SF1 (Splicing factor 1) in Chlorocebus sabaeus [A0A0D9R4I5]

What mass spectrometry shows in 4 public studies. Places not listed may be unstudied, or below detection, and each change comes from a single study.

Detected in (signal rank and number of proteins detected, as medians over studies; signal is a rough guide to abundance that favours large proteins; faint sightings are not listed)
- COS-7 cells; rank 730 of 7900 (1 study)
- Vero E6 cells (Chlorocebus sabaeus with Severe acute respiratory syndrome coronavirus 2); rank 1300 of 4400 (3 studies, 740 to 3600)
- Vero E6 cells; rank 2500 of 5100 (2 studies, 1100 to 3800)